Title: Saccharomyces cerevisiae YIH1 – Protein IMPACT homolog

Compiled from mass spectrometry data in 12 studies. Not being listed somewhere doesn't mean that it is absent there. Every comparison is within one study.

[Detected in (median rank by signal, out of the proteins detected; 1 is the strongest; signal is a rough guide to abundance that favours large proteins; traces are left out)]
cultured cells	no. 2100 of 3300 (8 studies, middle half 1600 to 2300)

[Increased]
chromatin fraction of alpha-factor G1-arrested Saccharomyces cerevisiae cells | Zeocin vs untreated, in wild-type cells | 1.8-fold (n=3)
Saccharomyces cerevisiae W303-derived yeast cells | pho81 deletion vs wild type, both under phosphate starvation | 1.6-fold (n=3)
clarified lysate of Saccharomyces cerevisiae BY4742 cells from log-phase culture | desiccated and rehydrated soluble fraction vs total lysate | 1.8-fold (n=3)

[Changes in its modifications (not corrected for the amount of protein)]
S198 phosphorylation (P25637): Saccharomyces cerevisiae cells grown in SD medium | heat shock vs exponential growth, both untreated | quantified only in heat shock untreated (n=3)